## SPT16, FACT complex subunit SPT16, Arabidopsis thaliana

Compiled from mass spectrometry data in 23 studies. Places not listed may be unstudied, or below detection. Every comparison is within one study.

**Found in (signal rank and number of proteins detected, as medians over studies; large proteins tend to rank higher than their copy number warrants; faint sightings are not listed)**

cell suspension culture  rank 850 of 4800 (1 study)
cultured cells  rank 1300 of 5100 (2 studies, 1300 to 1400)
root  rank 2300 of 7100 (4 studies, 2100 to 4000)
mature pollen  rank 1900 of 3700 (1 study)
seedling  rank 2300 of 5100 (6 studies, 1000 to 4200)
seed  rank 3200 of 7800 (1 study)
whole plant  rank 3200 of 6500 (3 studies, 2600 to 5500)
leaf  rank 2600 of 4300 (1 study)

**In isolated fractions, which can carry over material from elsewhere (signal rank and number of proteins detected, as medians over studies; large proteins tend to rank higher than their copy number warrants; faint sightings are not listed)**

inflorescence, nuclei-enriched extract  rank 230 of 3200 (1 study)
leaf nuclei, nuclear extract  rank 370 of 1600 (1 study)

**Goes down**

nitrogen starvation vs control with nitrogen [Arabidopsis thaliana Col-0 plants]: 6× (n=4)
nitrogen starvation vs control with nitrogen, in atg5 knockout [Arabidopsis thaliana plants]: 29× (n=4)
nitrogen starvation vs control with nitrogen, in atg7 knockout [Arabidopsis thaliana plants]: 17× (n=4)
nitrogen starvation vs control with nitrogen, in atg8 nine-gene mutant [Arabidopsis thaliana plants]: quantified only in atg8 control (n=4)

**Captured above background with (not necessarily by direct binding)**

GBPL3-TurboID-3HA pull-down vs wild-type control pull-down [streptavidin pull-downs from biotin-treated 7-day-old Arabidopsis thaliana seedlings]: 2.3× (n=2)
ACINUS-TurboID vs TurboID-YFP control [streptavidin pull-downs from 10-day-old Arabidopsis thaliana seedlings]: 12× (n=3)
PININ-TurboID vs TurboID-YFP control [streptavidin pull-downs from 10-day-old Arabidopsis thaliana seedlings]: 14× (n=3)
SR45-TurboID vs TurboID-YFP control [streptavidin pull-downs from 10-day-old Arabidopsis thaliana seedlings]: 7.2× (n=3)
RSB-TurboID pull-down vs YFP-TurboID control [streptavidin pull-downs from biotin-treated Arabidopsis thaliana seedlings expressing TurboID fusions]: 4.2× (n=3)